RNR1 – Ribonuclease II, chloroplastic/mitochondrial, Arabidopsis thaliana [Q6NQJ6]

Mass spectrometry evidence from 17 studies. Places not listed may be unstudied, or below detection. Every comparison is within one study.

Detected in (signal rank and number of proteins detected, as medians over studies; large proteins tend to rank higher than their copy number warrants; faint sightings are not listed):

embryo | #600 of 1900 (1 study)
cell suspension culture | #2100 of 4800 (1 study)
shoot | #2600 of 6000 (3 studies, 2400 to 4100)
cultured cells | #2700 of 5100 (2 studies, 2000 to 3300)
root | #3300 of 7100 (4 studies, 2500 to 3700)
seedling | #3600 of 6100 (5 studies, 1500 to 4200)
whole plant | #4400 of 7600 (2 studies, 2100 to 6600)

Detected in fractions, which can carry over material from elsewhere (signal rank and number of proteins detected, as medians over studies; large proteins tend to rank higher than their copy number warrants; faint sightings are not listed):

cell suspension culture, soluble fraction | #1400 of 6000 (1 study)

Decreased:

nitrogen starvation vs control with nitrogen, in Arabidopsis thaliana Col-0 plants: 5.1× (n=4)
carbon starvation vs control with carbon, in atg7 knockout, in Arabidopsis thaliana plants: 2.4× (n=4)
carbon starvation vs control with carbon, in atg8 nine-gene mutant, in Arabidopsis thaliana plants: 2.9× (n=4)
nitrogen starvation vs control with nitrogen, in atg8 nine-gene mutant, in Arabidopsis thaliana plants: 8× (n=4)

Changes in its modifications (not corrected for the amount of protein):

K582 ubiquitination (K-ε-GG) (Q9SJ20): dexamethasone (10 µM, 6 h, VND7 induction) vs mock, in VND7-VP16-GR line, in 10-day-old Arabidopsis thaliana seedlings: 1.8× lower (n=4)